# Protein content of bronchoalveolar lavage fluid from mechanically ventilated human ICU patients without pneumonia (rows 1–227 of 911)

Bronchoalveolar lavage fluid was collected by bronchoscopy or a non-bronchoscopic method from adults on mechanical ventilation in an intensive care unit. An expert panel judged that these patients did not have pneumonia, which makes them a critically ill comparison group for infected patients. Lavage was done with sequential saline aliquots, and the first returned aliquot was discarded. The fluid contains both proteins secreted in the airways and alveoli and proteins that leak in from blood.

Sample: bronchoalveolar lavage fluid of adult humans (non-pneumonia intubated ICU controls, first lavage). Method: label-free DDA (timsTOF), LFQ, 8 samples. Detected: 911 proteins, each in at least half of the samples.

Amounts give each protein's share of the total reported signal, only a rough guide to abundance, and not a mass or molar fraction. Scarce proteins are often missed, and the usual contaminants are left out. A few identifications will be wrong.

| Gene | Accession | Protein | Abundance (%) |
| --- | --- | --- | --- |
| ALB | P02768 | Albumin | 9.9 |
| LYZ | P61626 | Lysozyme C | 4.2 |
| HBB | P68871 | Hemoglobin subunit beta | 3.8 |
| SERPINA1 | P01009 | Alpha-1-antitrypsin | 3.4 |
| IGHA1 | P01876 | Immunoglobulin heavy constant alpha 1 | 2.8 |
| ORM1 | P02763 | Alpha-1-acid glycoprotein 1 | 2.6 |
| HBA1 | P69905 | Hemoglobin subunit alpha | 2.5 |
| IGLC3 | P0DOY3 | Immunoglobulin lambda constant 3 | 2.3 |
| SERPINA3 | P01011 | Alpha-1-antichymotrypsin | 2.3 |
| IGLL5 | B9A064 | Immunoglobulin lambda-like polypeptide 5 | 2.1 |
| LTF | P02788 | Lactotransferrin | 1.8 |
| S100A9 | P06702 | Protein S100-A9 | 1.8 |
| SCGB1A1 | E9PN95 | Uteroglobin | 1.5 |
| APOA1 | P02647 | Apolipoprotein A-I | 1.4 |
| TF | P02787 | Serotransferrin | 1.3 |
| HP | P00738 | Haptoglobin | 1.3 |
| ACTB | P60709 | Actin, cytoplasmic 1 | 1.2 |
| GSTP1 | P09211 | Glutathione S-transferase P | 1 |
| PIGR | P01833 | Polymeric immunoglobulin receptor | 0.94 |
| IGHG2 | P01859 | Immunoglobulin heavy constant gamma 2 | 0.93 |
| C3 | P01024 | Complement C3 | 0.9 |
| FGA | P02671 | Fibrinogen alpha chain | 0.89 |
| HPX | P02790 | Hemopexin | 0.75 |
| H2AC11/H2AC14/H2AC12/… | P0C0S8 | Histone H2A type 1 | 0.72 |
| CP | P00450 | Ceruloplasmin | 0.71 |
| ORM2 | P19652 | Alpha-1-acid glycoprotein 2 | 0.7 |
| FGG | P02679 | Fibrinogen gamma chain | 0.65 |
| AZGP1 | P25311 | Zinc-alpha-2-glycoprotein | 0.65 |
| TPPP3 | Q9BW30 | Tubulin polymerization-promoting protein family member 3 | 0.63 |
| A2M | P01023 | Alpha-2-macroglobulin | 0.62 |
| TMSB4X | P62328 | Thymosin beta-4 | 0.61 |
| SERPING1 | P05155 | Plasma protease C1 inhibitor | 0.6 |
| IGKV3-20 | P01619 | Immunoglobulin kappa variable 3-20 | 0.58 |
| DMBT1 | Q9UGM3 | Scavenger receptor cysteine-rich domain-containing protein DMBT1 | 0.57 |
| ACTA1/ACTC1/ACTA2/… | P68133 | Actin, alpha skeletal muscle | 0.55 |
| FGB | P02675 | Fibrinogen beta chain | 0.55 |
| UBC | P0CG48 | Polyubiquitin-C | 0.54 |
| GC | D6RF35 | Vitamin D-binding protein | 0.52 |
| ANXA1 | P04083 | Annexin A1 | 0.48 |
| SFTPA1/SFTPA2 | Q8IWL2 | Pulmonary surfactant-associated protein A1 | 0.45 |
| GSN | P06396 | Gelsolin | 0.45 |
| APOH | P02749 | Beta-2-glycoprotein 1 | 0.43 |
| LCN2 | P80188 | Neutrophil gelatinase-associated lipocalin | 0.42 |
| A1BG | P04217 | Alpha-1B-glycoprotein | 0.4 |
| JCHAIN | P01591 | Immunoglobulin J chain | 0.39 |
| PRR4 | Q16378 | Proline-rich protein 4 | 0.39 |
| S100A8 | P05109 | Protein S100-A8 | 0.37 |
| CFH | P08603 | Complement factor H | 0.37 |
| PRDX5 | P30044 | Peroxiredoxin-5, mitochondrial | 0.37 |
| LRG1 | P02750 | Leucine-rich alpha-2-glycoprotein | 0.37 |
| ANKRD26 | Q9UPS8 | Ankyrin repeat domain-containing protein 26 | 0.36 |
| FTL | P02792 | Ferritin light chain | 0.35 |
| HSPB1 | P04792 | Heat shock protein beta-1 | 0.35 |
| HSPA1A/HSPA1B | P0DMV8 | Heat shock 70 kDa protein 1A | 0.31 |
| HSPA8 | P11142 | Heat shock cognate 71 kDa protein | 0.31 |
| KNG1 | P01042 | Kininogen-1 | 0.31 |
| CLU | P10909 | Clusterin | 0.3 |
| SOD1 | P00441 | Superoxide dismutase [Cu-Zn] | 0.3 |
| TUBA1A | Q71U36 | Tubulin alpha-1A chain | 0.29 |
| CA1 | P00915 | Carbonic anhydrase 1 | 0.29 |
| ENO1 | P06733 | Alpha-enolase | 0.28 |
| ALDOA | P04075 | Fructose-bisphosphate aldolase A | 0.27 |
| CFL1 | P23528 | Cofilin-1 | 0.26 |
| EZR | P15311 | Ezrin | 0.26 |
| MYH9 | P35579 | Myosin-9 | 0.25 |
| IGKV4-1 | P06312 | Immunoglobulin kappa variable 4-1 | 0.25 |
| S100A6 | P06703 | Protein S100-A6 | 0.24 |
| TAGLN2 | P37802 | Transgelin-2 | 0.24 |
| SERPINC1 | P01008 | Antithrombin-III | 0.24 |
| TTR | P02766 | Transthyretin | 0.23 |
| HSP90AA1 | P07900 | Heat shock protein HSP 90-alpha | 0.23 |
| BPIFB1 | Q8TDL5 | BPI fold-containing family B member 1 | 0.23 |
| IGHV3-72 | A0A0B4J1Y9 | Immunoglobulin heavy variable 3-72 | 0.23 |
| CFB | P00751 | Complement factor B | 0.23 |
| PPIA | P62937 | Peptidyl-prolyl cis-trans isomerase A | 0.22 |
| VIM | P08670 | Vimentin | 0.22 |
| MSN | P26038 | Moesin | 0.22 |
| MSLN | Q13421 | Mesothelin | 0.21 |
| SLPI | P03973 | Antileukoproteinase | 0.21 |
| CAPS | Q13938 | Calcyphosin | 0.21 |
| B2M | P61769 | Beta-2-microglobulin | 0.2 |
| YWHAE | P62258 | 14-3-3 protein epsilon | 0.2 |
| BASP1 | P80723 | Brain acid soluble protein 1 | 0.2 |
| CLIC1 | O00299 | Chloride intracellular channel protein 1 | 0.19 |
| PKM | P14618 | Pyruvate kinase PKM | 0.18 |
| TKT | P29401 | Transketolase | 0.18 |
| TUBB4B | P68371 | Tubulin beta-4B chain | 0.18 |
| LCP1 | P13796 | Plastin-2 | 0.18 |
| AHSG | P02765 | Alpha-2-HS-glycoprotein | 0.17 |
| H4C1 | P62805 | Histone H4 | 0.17 |
| C4B | P0C0L5 | Complement C4-B | 0.17 |
| CTSD | P07339 | Cathepsin D | 0.17 |
| S100A11 | P31949 | Protein S100-A11 | 0.17 |
| FN1 | P02751 | Fibronectin | 0.17 |
| TPI1 | P60174 | Triosephosphate isomerase | 0.17 |
| ITIH4 | B7ZKJ8 | ITIH4 protein | 0.17 |
| FKBP4 | Q02790 | Peptidyl-prolyl cis-trans isomerase FKBP4 | 0.16 |
| LEG1 | Q6P5S2 | Protein LEG1 homolog | 0.16 |
| CSTB | P04080 | Cystatin-B | 0.15 |
| PRH1 | P02810 | Salivary acidic proline-rich phosphoprotein 1/2 | 0.15 |
| HBD | P02042 | Hemoglobin subunit delta | 0.15 |
| SELENBP1 | Q13228 | Methanethiol oxidase | 0.15 |
| C9 | P02748 | Complement component C9 | 0.15 |
| ICAM1 | P05362 | Intercellular adhesion molecule 1 | 0.15 |
| TMSB10 | P63313 | Thymosin beta-10 | 0.14 |
| MUC5AC | P98088 | Mucin-5AC | 0.14 |
| TPM3 | P06753 | Tropomyosin alpha-3 chain | 0.14 |
| MUC5B | Q9HC84 | Mucin-5B | 0.14 |
| NHLRC2 | Q8NBF2 | NHL repeat-containing protein 2 | 0.14 |
| FTH1 | P02794 | Ferritin heavy chain | 0.14 |
| GAPDH | P04406 | Glyceraldehyde-3-phosphate dehydrogenase | 0.14 |
| FBP1 | P09467 | Fructose-1,6-bisphosphatase 1 | 0.14 |
| SERPINF2 | P08697 | Alpha-2-antiplasmin | 0.14 |
| NHERF1 | O14745 | Na(+)/H(+) exchange regulatory cofactor NHE-RF1 | 0.14 |
| H2BC9/H2BC15/H2BC4/… | Q93079 | Histone H2B type 1-H | 0.14 |
| FCGBP | Q9Y6R7 | IgGFc-binding protein | 0.14 |
| PFN1 | P07737 | Profilin-1 | 0.14 |
| ACTN4 | O43707 | Alpha-actinin-4 | 0.13 |
| CKB | P12277 | Creatine kinase B-type | 0.13 |
| CALM1 | E7EMB3 | Calmodulin | 0.13 |
| PEX5L | Q8IYB4 | PEX5-related protein | 0.13 |
| PGK1 | P00558 | Phosphoglycerate kinase 1 | 0.13 |
| MARCKS | P29966 | Myristoylated alanine-rich C-kinase substrate | 0.13 |
| YWHAZ | P63104 | 14-3-3 protein zeta/delta | 0.12 |
| MANF | P55145 | Mesencephalic astrocyte-derived neurotrophic factor | 0.12 |
| ANXA2/ANXA2P2 | P07355 | Annexin A2 | 0.12 |
| PSME1 | Q06323 | Proteasome activator complex subunit 1 | 0.12 |
| SAA1 | P0DJI8 | Serum amyloid A-1 protein | 0.12 |
| PRDX1 | Q06830 | Peroxiredoxin-1 | 0.12 |
| IGHG4 | P01861 | Immunoglobulin heavy constant gamma 4 | 0.12 |
| CAT | P04040 | Catalase | 0.12 |
| ANXA5 | P08758 | Annexin A5 | 0.12 |
| PEBP1 | P30086 | Phosphatidylethanolamine-binding protein 1 | 0.12 |
| LGALS3BP | Q08380 | Galectin-3-binding protein | 0.12 |
| MPO | P05164 | Myeloperoxidase | 0.12 |
| F2 | P00734 | Prothrombin | 0.12 |
| ATP6V1G1 | O75348 | V-type proton ATPase subunit G 1 | 0.12 |
| NONO | Q15233 | Non-POU domain-containing octamer-binding protein | 0.11 |
| IGKV2D-28/IGKV2-28/IGKV2D-40/… | P01615 | Immunoglobulin kappa variable 2D-28 | 0.11 |
| HSPA5 | P11021 | Endoplasmic reticulum chaperone BiP | 0.11 |
| S100A12 | P80511 | Protein S100-A12 | 0.11 |
| ALDH1A1 | P00352 | Aldehyde dehydrogenase 1A1 | 0.11 |
| CST3 | P01034 | Cystatin-C | 0.11 |
| SFTPB | P07988 | Pulmonary surfactant-associated protein B | 0.11 |
| LDHB | P07195 | L-lactate dehydrogenase B chain | 0.11 |
| IGLV1-47 | P01700 | Immunoglobulin lambda variable 1-47 | 0.1 |
| IGKV1D-33 | P01593 | Immunoglobulin kappa variable 1D-33 | 0.1 |
| EFEMP1 | Q12805 | EGF-containing fibulin-like extracellular matrix protein 1 | 0.1 |
| AGT | P01019 | Angiotensinogen | 0.1 |
| SERPINF1 | P36955 | Pigment epithelium-derived factor | 0.099 |
| C1QB | P02746 | Complement C1q subcomponent subunit B | 0.096 |
| PRDX6 | P30041 | Peroxiredoxin-6 | 0.096 |
| RBP4 | P02753 | Retinol-binding protein 4 | 0.095 |
| CFI | P05156 | Complement factor I | 0.094 |
| CAP1 | Q01518 | Adenylyl cyclase-associated protein 1 | 0.09 |
| CALR | P27797 | Calreticulin | 0.089 |
| TXN | P10599 | Thioredoxin | 0.089 |
| PARK7 | Q99497 | Parkinson disease protein 7 | 0.087 |
| PACSIN2 | Q9UNF0 | Protein kinase C and casein kinase substrate in neurons protein 2 | 0.086 |
| AGR2 | O95994 | Anterior gradient protein 2 homolog | 0.085 |
| CNDP2 | Q96KP4 | Cytosolic non-specific dipeptidase | 0.085 |
| GPI | P06744 | Glucose-6-phosphate isomerase | 0.084 |
| FLNA | P21333 | Filamin-A | 0.083 |
| AMBP | P02760 | Protein AMBP | 0.082 |
| IGLV3-21 | P80748 | Immunoglobulin lambda variable 3-21 | 0.082 |
| HSPA6/HSPA7 | P17066 | Heat shock 70 kDa protein 6 | 0.08 |
| AKR1A1 | P14550 | Aldo-keto reductase family 1 member A1 | 0.079 |
| DBI | P07108 | Acyl-CoA-binding protein | 0.079 |
| MDH1 | P40925 | Malate dehydrogenase, cytoplasmic | 0.079 |
| PTMA | P06454 | Prothymosin alpha | 0.079 |
| QSOX1 | O00391 | Sulfhydryl oxidase 1 | 0.078 |
| YWHAB | P31946 | 14-3-3 protein beta/alpha | 0.078 |
| TXNDC5 | Q8NBS9 | Thioredoxin domain-containing protein 5 | 0.078 |
| PDIA3 | P30101 | Protein disulfide-isomerase A3 | 0.077 |
| ALPL | P05186 | Alkaline phosphatase, tissue-nonspecific isozyme | 0.077 |
| IGLV1-51 | P01701 | Immunoglobulin lambda variable 1-51 | 0.076 |
| CAST | P20810 | Calpastatin | 0.075 |
| APOA2 | P02652 | Apolipoprotein A-II | 0.075 |
| MUC1 | P15941 | Mucin-1 | 0.075 |
| SH3BGRL3 | Q9H299 | SH3 domain-binding glutamic acid-rich-like protein 3 | 0.074 |
| VCP | P55072 | Transitional endoplasmic reticulum ATPase | 0.073 |
| SFTPD | P35247 | Pulmonary surfactant-associated protein D | 0.073 |
| GDF15 | Q99988 | Growth/differentiation factor 15 | 0.073 |
| EEF1A1/EEF1A1P5/EEF1A2 | P68104 | Elongation factor 1-alpha 1 | 0.072 |
| PDLIM1 | O00151 | PDZ and LIM domain protein 1 | 0.071 |
| ITIH2 | P19823 | Inter-alpha-trypsin inhibitor heavy chain H2 | 0.071 |
| YWHAH | Q04917 | 14-3-3 protein eta | 0.07 |
| CAPG | P40121 | Macrophage-capping protein | 0.07 |
| CXCL17 | Q6UXB2 | C-X-C motif chemokine 17 | 0.069 |
| NUCB2 | P80303 | Nucleobindin-2 | 0.067 |
| LPO | P22079 | Lactoperoxidase | 0.067 |
| APOA4 | P06727 | Apolipoprotein A-IV | 0.066 |
| PTGDS | P41222 | Prostaglandin-H2 D-isomerase | 0.066 |
| PRB4 | P10163 | Basic salivary proline-rich protein 4 | 0.066 |
| S100P | P25815 | Protein S100-P | 0.065 |
| LUM | P51884 | Lumican | 0.065 |
| HRG | P04196 | Histidine-rich glycoprotein | 0.064 |
| RPLP2 | P05387 | Large ribosomal subunit protein P2 | 0.064 |
| DCTN2 | Q13561 | Dynactin subunit 2 | 0.063 |
| PGAM1 | P18669 | Phosphoglycerate mutase 1 | 0.063 |
| ANXA3 | P12429 | Annexin A3 | 0.063 |
| YWHAG | P61981 | 14-3-3 protein gamma | 0.062 |
| MYL6 | P60660 | Myosin light polypeptide 6 | 0.061 |
| UBA1 | P22314 | Ubiquitin-like modifier-activating enzyme 1 | 0.061 |
| SCGB3A1 | Q96QR1 | Secretoglobin family 3A member 1 | 0.061 |
| GOLM1 | Q8NBJ4 | Golgi membrane protein 1 | 0.061 |
| HNRNPC | P07910 | Heterogeneous nuclear ribonucleoproteins C1/C2 | 0.06 |
| H1-4 | P10412 | Histone H1.4 | 0.059 |
| TPM4 | P67936 | Tropomyosin alpha-4 chain | 0.058 |
| IGKC | P01834 | Immunoglobulin kappa constant | 0.057 |
| ARHGDIA | P52565 | Rho GDP-dissociation inhibitor 1 | 0.057 |
| ACTN1 | P12814 | Alpha-actinin-1 | 0.055 |
| MKI67 | P46013 | Proliferation marker protein Ki-67 | 0.055 |
| KLKB1 | P03952 | Plasma kallikrein | 0.055 |
| PRB3 | Q04118 | Basic salivary proline-rich protein 3 | 0.054 |
| NUCB1 | Q02818 | Nucleobindin-1 | 0.054 |
| ARPC4 | P59998 | Actin-related protein 2/3 complex subunit 4 | 0.054 |
| TCN1 | P20061 | Transcobalamin-1 | 0.054 |
| C1R | P00736 | Complement C1r subcomponent | 0.053 |
| IGKV2-30 | P06310 | Immunoglobulin kappa variable 2-30 | 0.053 |
| HSP90AB1 | P08238 | Heat shock protein HSP 90-beta | 0.053 |
| EEF1B2 | P24534 | Elongation factor 1-beta | 0.052 |
| CORO1A | P31146 | Coronin-1A | 0.052 |
| FBLN1 | P23142 | Fibulin-1 | 0.052 |
| STIP1 | P31948 | Stress-induced-phosphoprotein 1 | 0.052 |
| HSPA4 | P34932 | Heat shock 70 kDa protein 4 | 0.052 |
| HSP90B1 | P14625 | Endoplasmin | 0.05 |

Plasma proteins such as albumin, alpha-1-antitrypsin and alpha-1-acid glycoprotein sit alongside airway secretory proteins, including lysozyme, lactotransferrin, uteroglobin from club cells, polymeric immunoglobulin receptor and IgA. Hemoglobin chains rank high, so part of the signal reflects blood in the lavage.